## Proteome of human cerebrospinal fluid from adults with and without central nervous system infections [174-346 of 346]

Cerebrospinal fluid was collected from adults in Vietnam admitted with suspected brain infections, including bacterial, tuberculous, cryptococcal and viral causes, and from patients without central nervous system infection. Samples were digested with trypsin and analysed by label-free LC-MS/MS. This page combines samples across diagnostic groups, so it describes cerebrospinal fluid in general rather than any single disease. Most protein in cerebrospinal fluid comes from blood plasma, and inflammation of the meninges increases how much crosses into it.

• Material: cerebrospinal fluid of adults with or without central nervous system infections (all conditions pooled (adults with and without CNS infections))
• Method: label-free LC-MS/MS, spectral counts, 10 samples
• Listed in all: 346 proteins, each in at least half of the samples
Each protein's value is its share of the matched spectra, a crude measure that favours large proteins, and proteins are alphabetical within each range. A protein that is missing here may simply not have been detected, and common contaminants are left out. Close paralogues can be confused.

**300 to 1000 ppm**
{"Gene": "ADA2", "Accession": "Q9NZK5", "Protein": "Adenosine deaminase 2"}
{"Gene": "ADAMDEC1", "Accession": "O15204", "Protein": "ADAM DEC1"}
{"Gene": "APOC2", "Accession": "P02655", "Protein": "Apolipoprotein C-II"}
{"Gene": "APOC3", "Accession": "P02656", "Protein": "Apolipoprotein C-III"}
{"Gene": "ARHGDIB", "Accession": "P52566", "Protein": "Rho GDP-dissociation inhibitor 2"}
{"Gene": "ATP6AP1", "Accession": "Q15904", "Protein": "V-type proton ATPase subunit S1"}
{"Gene": "ATRN", "Accession": "O75882", "Protein": "Attractin"}
{"Gene": "B4GALT1", "Accession": "P15291", "Protein": "Beta-1,4-galactosyltransferase 1"}
{"Gene": "BCAN", "Accession": "Q96GW7", "Protein": "Brevican core protein"}
{"Gene": "BLVRB", "Accession": "P30043", "Protein": "Flavin reductase (NADPH)"}
{"Gene": "BTD", "Accession": "P43251", "Protein": "Biotinidase"}
{"Gene": "C16orf89", "Accession": "Q6UX73", "Protein": "UPF0764 protein C16orf89"}
{"Gene": "C1QA", "Accession": "P02745", "Protein": "Complement C1q subcomponent subunit A"}
{"Gene": "C1RL", "Accession": "Q9NZP8", "Protein": "Complement C1r subcomponent-like protein"}
{"Gene": "C4A", "Accession": "P0C0L4", "Protein": "Complement C4-A"}
{"Gene": "CADM3", "Accession": "Q8N126", "Protein": "Cell adhesion molecule 3"}
{"Gene": "CADM4", "Accession": "Q8NFZ8", "Protein": "Cell adhesion molecule 4"}
{"Gene": "CAMP", "Accession": "P49913", "Protein": "Cathelicidin antimicrobial peptide"}
{"Gene": "CAPG", "Accession": "P40121", "Protein": "Macrophage-capping protein"}
{"Gene": "CD163", "Accession": "Q86VB7", "Protein": "Scavenger receptor cysteine-rich type 1 protein M130"}
{"Gene": "CD44", "Accession": "P16070", "Protein": "CD44 antigen"}
{"Gene": "CD5L", "Accession": "O43866", "Protein": "CD5 antigen-like"}
{"Gene": "CDH13", "Accession": "P55290", "Protein": "Cadherin-13"}
{"Gene": "CDH2", "Accession": "P19022", "Protein": "Cadherin-2"}
{"Gene": "CLEC3B", "Accession": "P05452", "Protein": "Tetranectin"}
{"Gene": "COL18A1", "Accession": "P39060", "Protein": "Collagen alpha-1(XVIII) chain"}
{"Gene": "COL1A1", "Accession": "P02452", "Protein": "Collagen alpha-1(I) chain"}
{"Gene": "COTL1", "Accession": "Q14019", "Protein": "Coactosin-like protein"}
{"Gene": "CPN1", "Accession": "P15169", "Protein": "Carboxypeptidase N catalytic chain"}
{"Gene": "CPN2", "Accession": "P22792", "Protein": "Carboxypeptidase N subunit 2"}
{"Gene": "CSF1", "Accession": "P09603", "Protein": "Macrophage colony-stimulating factor 1"}
{"Gene": "CTSG", "Accession": "P08311", "Protein": "Cathepsin G"}
{"Gene": "CYCS", "Accession": "P99999", "Protein": "Cytochrome c"}
{"Gene": "DBI", "Accession": "P07108", "Protein": "Acyl-CoA-binding protein"}
{"Gene": "ECM1", "Accession": "Q16610", "Protein": "Extracellular matrix protein 1"}
{"Gene": "EEF1A1", "Accession": "P68104", "Protein": "Elongation factor 1-alpha 1"}
{"Gene": "EFEMP1", "Accession": "Q12805", "Protein": "EGF-containing fibulin-like extracellular matrix protein 1"}
{"Gene": "ELANE", "Accession": "P08246", "Protein": "Neutrophil elastase"}
{"Gene": "F12", "Accession": "P00748", "Protein": "Coagulation factor XII"}
{"Gene": "F2", "Accession": "P00734", "Protein": "Prothrombin"}
{"Gene": "FCGR3A", "Accession": "P08637", "Protein": "Low affinity immunoglobulin gamma Fc region receptor III-A"}
{"Gene": "FCGR3B", "Accession": "O75015", "Protein": "Low affinity immunoglobulin gamma Fc region receptor III-B"}
{"Gene": "FCN3", "Accession": "O75636", "Protein": "Ficolin-3"}
{"Gene": "FETUB", "Accession": "Q9UGM5", "Protein": "Fetuin-B"}
{"Gene": "FSTL1", "Accession": "Q12841", "Protein": "Follistatin-related protein 1"}
{"Gene": "GPI", "Accession": "P06744", "Protein": "Glucose-6-phosphate isomerase"}
{"Gene": "GPX3", "Accession": "P22352", "Protein": "Glutathione peroxidase 3"}
{"Gene": "GSTO1", "Accession": "P78417", "Protein": "Glutathione S-transferase omega-1"}
{"Gene": "H1-2", "Accession": "P16403", "Protein": "Histone H1.2"}
{"Gene": "HABP2", "Accession": "Q14520", "Protein": "Factor VII-activating protease"}
{"Gene": "HBD", "Accession": "P02042", "Protein": "Hemoglobin subunit delta"}
{"Gene": "HLA-B", "Accession": "P01889", "Protein": "HLA class I histocompatibility antigen, B alpha chain"}
{"Gene": "HNRNPA2B1", "Accession": "P22626", "Protein": "Heterogeneous nuclear ribonucleoproteins A2/B1"}
{"Gene": "HPR", "Accession": "P00739", "Protein": "Haptoglobin-related protein"}
{"Gene": "HSPA1A", "Accession": "P0DMV8", "Protein": "Heat shock 70 kDa protein 1A"}
{"Gene": "HSPA8", "Accession": "P11142", "Protein": "Heat shock cognate 71 kDa protein"}
{"Gene": "ICAM1", "Accession": "P05362", "Protein": "Intercellular adhesion molecule 1"}
{"Gene": "ICOSLG", "Accession": "O75144", "Protein": "ICOS ligand"}
{"Gene": "IGFBP2", "Accession": "P18065", "Protein": "Insulin-like growth factor-binding protein 2"}
{"Gene": "IGFBP7", "Accession": "Q16270", "Protein": "Insulin-like growth factor-binding protein 7"}
{"Gene": "IGHV1-18", "Accession": "A0A0C4DH31", "Protein": "Immunoglobulin heavy variable 1-18"}
{"Gene": "IGHV2-26", "Accession": "A0A0B4J1V2", "Protein": "Immunoglobulin heavy variable 2-26"}
{"Gene": "IGHV3-49", "Accession": "A0A0A0MS15", "Protein": "Immunoglobulin heavy variable 3-49"}
{"Gene": "IGHV3-74", "Accession": "A0A0B4J1X5", "Protein": "Immunoglobulin heavy variable 3-74"}
{"Gene": "IGHV4-28", "Accession": "A0A0C4DH34", "Protein": "Immunoglobulin heavy variable 4-28"}
{"Gene": "IGHV4-34", "Accession": "P06331", "Protein": "Immunoglobulin heavy variable 4-34"}
{"Gene": "IGHV4-4", "Accession": "A0A075B6R2", "Protein": "Immunoglobulin heavy variable 4-4"}
{"Gene": "IGHV5-10-1", "Accession": "A0A0J9YXX1", "Protein": "Immunoglobulin heavy variable 5-10-1"}
{"Gene": "IGKV1-16", "Accession": "P04430", "Protein": "Immunoglobulin kappa variable 1-16"}
{"Gene": "IGKV1-8", "Accession": "A0A0C4DH67", "Protein": "Immunoglobulin kappa variable 1-8"}
{"Gene": "IGKV2D-24", "Accession": "A0A075B6R9", "Protein": "Probable non-functional immunoglobulin kappa variable 2D-24"}
{"Gene": "IGKV2D-29", "Accession": "A0A075B6S2", "Protein": "Immunoglobulin kappa variable 2D-29"}
{"Gene": "IGKV3-7", "Accession": "A0A075B6H7", "Protein": "Probable non-functional immunoglobulin kappa variable 3-7"}
{"Gene": "IGKV3D-11", "Accession": "A0A0A0MRZ8", "Protein": "Immunoglobulin kappa variable 3D-11"}
{"Gene": "IGKV3D-15", "Accession": "A0A087WSY6", "Protein": "Immunoglobulin kappa variable 3D-15"}
{"Gene": "IGLV1-47", "Accession": "P01700", "Protein": "Immunoglobulin lambda variable 1-47"}
{"Gene": "IGLV1-51", "Accession": "P01701", "Protein": "Immunoglobulin lambda variable 1-51"}
{"Gene": "IGLV2-18", "Accession": "A0A075B6J9", "Protein": "Immunoglobulin lambda variable 2-18"}
{"Gene": "IGLV3-27", "Accession": "P01718", "Protein": "Immunoglobulin lambda variable 3-27"}
{"Gene": "IGLV4-69", "Accession": "A0A075B6H9", "Protein": "Immunoglobulin lambda variable 4-69"}
{"Gene": "IGLV8-61", "Accession": "A0A075B6I0", "Protein": "Immunoglobulin lambda variable 8-61"}
{"Gene": "IGLV9-49", "Accession": "A0A0B4J1Y8", "Protein": "Immunoglobulin lambda variable 9-49"}
{"Gene": "IL1R2", "Accession": "P27930", "Protein": "Interleukin-1 receptor type 2"}
{"Gene": "ITIH3", "Accession": "Q06033", "Protein": "Inter-alpha-trypsin inhibitor heavy chain H3"}
{"Gene": "JCHAIN", "Accession": "P01591", "Protein": "Immunoglobulin J chain"}
{"Gene": "LAMP2", "Accession": "P13473", "Protein": "Lysosome-associated membrane glycoprotein 2"}
{"Gene": "LBP", "Accession": "P18428", "Protein": "Lipopolysaccharide-binding protein"}
{"Gene": "LCN2", "Accession": "P80188", "Protein": "Neutrophil gelatinase-associated lipocalin"}
{"Gene": "LDHA", "Accession": "P00338", "Protein": "L-lactate dehydrogenase A chain"}
{"Gene": "LGALS1", "Accession": "P09382", "Protein": "Galectin-1"}
{"Gene": "LSAMP", "Accession": "Q13449", "Protein": "Limbic system-associated membrane protein"}
{"Gene": "LTA4H", "Accession": "P09960", "Protein": "Leukotriene A-4 hydrolase"}
{"Gene": "MMP9", "Accession": "P14780", "Protein": "Matrix metalloproteinase-9"}
{"Gene": "NTM", "Accession": "Q9P121", "Protein": "Neurotrimin"}
{"Gene": "NUCB1", "Accession": "Q02818", "Protein": "Nucleobindin-1"}
{"Gene": "OAF", "Accession": "Q86UD1", "Protein": "Out at first protein homolog"}
{"Gene": "P0DOX3", "Accession": "P0DOX3", "Protein": "Immunoglobulin delta heavy chain"}
{"Gene": "PAM", "Accession": "P19021", "Protein": "Peptidyl-glycine alpha-amidating monooxygenase"}
{"Gene": "PARK7", "Accession": "Q99497", "Protein": "Parkinson disease protein 7"}
{"Gene": "PCOLCE", "Accession": "Q15113", "Protein": "Procollagen C-endopeptidase enhancer 1"}
{"Gene": "PEBP1", "Accession": "P30086", "Protein": "Phosphatidylethanolamine-binding protein 1"}
{"Gene": "PENK", "Accession": "P01210", "Protein": "Proenkephalin-A"}
{"Gene": "PI16", "Accession": "Q6UXB8", "Protein": "Peptidase inhibitor 16"}
{"Gene": "PRDX1", "Accession": "Q06830", "Protein": "Peroxiredoxin-1"}
{"Gene": "PRDX2", "Accession": "P32119", "Protein": "Peroxiredoxin-2"}
{"Gene": "PRDX3", "Accession": "P30048", "Protein": "Thioredoxin-dependent peroxide reductase, mitochondrial"}
{"Gene": "PRNP", "Accession": "P04156", "Protein": "Major prion protein"}
{"Gene": "RNASET2", "Accession": "O00584", "Protein": "Ribonuclease T2"}
{"Gene": "S100A11", "Accession": "P31949", "Protein": "Protein S100-A11"}
{"Gene": "SAA1", "Accession": "P0DJI8", "Protein": "Serum amyloid A-1 protein"}
{"Gene": "SCG2", "Accession": "P13521", "Protein": "Secretogranin-2"}
{"Gene": "SCG5", "Accession": "P05408", "Protein": "Neuroendocrine protein 7B2"}
{"Gene": "SECTM1", "Accession": "Q8WVN6", "Protein": "Secreted and transmembrane protein 1"}
{"Gene": "SELENOP", "Accession": "P49908", "Protein": "Selenoprotein P"}
{"Gene": "SH3BGRL", "Accession": "O75368", "Protein": "Adapter SH3BGRL"}
{"Gene": "SH3BGRL3", "Accession": "Q9H299", "Protein": "SH3 domain-binding glutamic acid-rich-like protein 3"}
{"Gene": "SHBG", "Accession": "P04278", "Protein": "Sex hormone-binding globulin"}
{"Gene": "SIRPA", "Accession": "P78324", "Protein": "Tyrosine-protein phosphatase non-receptor type substrate 1"}
{"Gene": "SKA2", "Accession": "Q8WVK7", "Protein": "Spindle and kinetochore-associated protein 2"}
{"Gene": "SOD1", "Accession": "P00441", "Protein": "Superoxide dismutase [Cu-Zn]"}
{"Gene": "TALDO1", "Accession": "P37837", "Protein": "Transaldolase"}
{"Gene": "THY1", "Accession": "P04216", "Protein": "Thy-1 membrane glycoprotein"}
{"Gene": "TIMP1", "Accession": "P01033", "Protein": "Metalloproteinase inhibitor 1"}
{"Gene": "TXN", "Accession": "P10599", "Protein": "Thioredoxin"}
{"Gene": "VCAN", "Accession": "P13611", "Protein": "Versican core protein"}
{"Gene": "VGF", "Accession": "O15240", "Protein": "Neurosecretory protein VGF"}
{"Gene": "VSIG4", "Accession": "Q9Y279", "Protein": "V-set and immunoglobulin domain-containing protein 4"}
{"Gene": "WARS1", "Accession": "P23381", "Protein": "Tryptophan--tRNA ligase, cytoplasmic"}
{"Gene": "YWHAB", "Accession": "P31946", "Protein": "14-3-3 protein beta/alpha"}

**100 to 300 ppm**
{"Gene": "ALCAM", "Protein id": "Q13740", "Protein name": "CD166 antigen"}
{"Gene": "APLP2", "Protein id": "Q06481", "Protein name": "Amyloid beta precursor like protein 2"}
{"Gene": "APOM", "Protein id": "O95445", "Protein name": "Apolipoprotein M"}
{"Gene": "ARHGDIA", "Protein id": "P52565", "Protein name": "Rho GDP-dissociation inhibitor 1"}
{"Gene": "ARPC4", "Protein id": "P59998", "Protein name": "Actin-related protein 2/3 complex subunit 4"}
{"Gene": "AXL", "Protein id": "P30530", "Protein name": "Tyrosine-protein kinase receptor UFO"}
{"Gene": "AZU1", "Protein id": "P20160", "Protein name": "Azurocidin"}
{"Gene": "BASP1", "Protein id": "P80723", "Protein name": "Brain acid soluble protein 1"}
{"Gene": "BID", "Protein id": "P55957", "Protein name": "BH3-interacting domain death agonist"}
{"Gene": "CAP1", "Protein id": "Q01518", "Protein name": "Adenylyl cyclase-associated protein 1"}
{"Gene": "CFHR3", "Protein id": "Q02985", "Protein name": "Complement factor H-related protein 3"}
{"Gene": "COL1A2", "Protein id": "P08123", "Protein name": "Collagen alpha-2(I) chain"}
{"Gene": "CSTB", "Protein id": "P04080", "Protein name": "Cystatin-B"}
{"Gene": "CTSC", "Protein id": "P53634", "Protein name": "Dipeptidyl peptidase 1"}
{"Gene": "ECRG4", "Protein id": "Q9H1Z8", "Protein name": "Augurin"}
{"Gene": "EIF5A", "Protein id": "P63241", "Protein name": "Eukaryotic translation initiation factor 5A-1"}
{"Gene": "F5", "Protein id": "P12259", "Protein name": "Coagulation factor V"}
{"Gene": "FBLN5", "Protein id": "Q9UBX5", "Protein name": "Fibulin-5"}
{"Gene": "GLRX", "Protein id": "P35754", "Protein name": "Glutaredoxin-1"}
{"Gene": "GSTP1", "Protein id": "P09211", "Protein name": "Glutathione S-transferase P"}
{"Gene": "HLA-A", "Protein id": "P04439", "Protein name": "HLA class I histocompatibility antigen, A alpha chain"}
{"Gene": "IGFALS", "Protein id": "P35858", "Protein name": "Insulin-like growth factor-binding protein complex acid labile subunit"}
{"Gene": "IGHV2-70D", "Protein id": "A0A0C4DH43", "Protein name": "Immunoglobulin heavy variable 2-70D"}
{"Gene": "LMAN2", "Protein id": "Q12907", "Protein name": "Vesicular integral-membrane protein VIP36"}
{"Gene": "LY6H", "Protein id": "O94772", "Protein name": "Lymphocyte antigen 6H"}
{"Gene": "LYVE1", "Protein id": "Q9Y5Y7", "Protein name": "Lymphatic vessel endothelial hyaluronic acid receptor 1"}
{"Gene": "MCAM", "Protein id": "P43121", "Protein name": "Cell surface glycoprotein MUC18"}
{"Gene": "MMP2", "Protein id": "P08253", "Protein name": "72 kDa type IV collagenase"}
{"Gene": "MMP8", "Protein id": "P22894", "Protein name": "Neutrophil collagenase"}
{"Gene": "MST1", "Protein id": "P26927", "Protein name": "Hepatocyte growth factor-like protein"}
{"Gene": "OMG", "Protein id": "P23515", "Protein name": "Oligodendrocyte-myelin glycoprotein"}
{"Gene": "PRDX6", "Protein id": "P30041", "Protein name": "Peroxiredoxin-6"}
{"Gene": "PSME1", "Protein id": "Q06323", "Protein name": "Proteasome activator complex subunit 1"}
{"Gene": "S100A4", "Protein id": "P26447", "Protein name": "Protein S100-A4"}
{"Gene": "SELENBP1", "Protein id": "Q13228", "Protein name": "Methanethiol oxidase"}
{"Gene": "SERPINB1", "Protein id": "P30740", "Protein name": "Leukocyte elastase inhibitor"}
{"Gene": "SIGLEC5", "Protein id": "O15389", "Protein name": "Sialic acid-binding Ig-like lectin 5"}
{"Gene": "SPARCL1", "Protein id": "Q14515", "Protein name": "SPARC-like protein 1"}
{"Gene": "SULF2", "Protein id": "Q8IWU5", "Protein name": "Extracellular sulfatase Sulf-2"}
{"Gene": "TAGLN2", "Protein id": "P37802", "Protein name": "Transgelin-2"}
{"Gene": "TGOLN2", "Protein id": "O43493", "Protein name": "Trans-Golgi network integral membrane protein 2"}
{"Gene": "TIMP2", "Protein id": "P16035", "Protein name": "Metalloproteinase inhibitor 2"}
{"Gene": "TYMP", "Protein id": "P19971", "Protein name": "Thymidine phosphorylase"}
{"Gene": "VSTM2A", "Protein id": "Q8TAG5", "Protein name": "V-set and transmembrane domain-containing protein 2A"}